**Bifunctional UDP-N-acetylglucosamine 2-epimerase/N-acetylmannosamine kinase (gne), Danio rerio**

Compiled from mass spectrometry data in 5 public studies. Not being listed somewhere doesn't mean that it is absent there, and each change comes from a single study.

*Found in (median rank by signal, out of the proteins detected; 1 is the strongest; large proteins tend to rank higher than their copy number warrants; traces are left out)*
  PAC2 cells	no. 2200 of 6400 (1 study)
  liver	no. 2800 of 5200 (1 study)
  sperm	no. 2800 of 4700 (1 study)
  larva	no. 3300 of 6000 (1 study)
  larval trunk	no. 3800 of 6800 (1 study)

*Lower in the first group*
  zebrafish PAC2 embryonic cell line cultured cells | day 14 (stationary phase) vs day 8 (exponential phase) | 1.7x (n=4)
  zebrafish PAC2 embryonic cell line cultured cells | day 28 (late stationary phase) vs day 4 (early exponential phase) | 2.6x (n=3)
  zebrafish PAC2 embryonic cell line cultured cells | day 18 (early stationary phase) vs day 7 (mid-exponential phase) | 2.6x (n=3)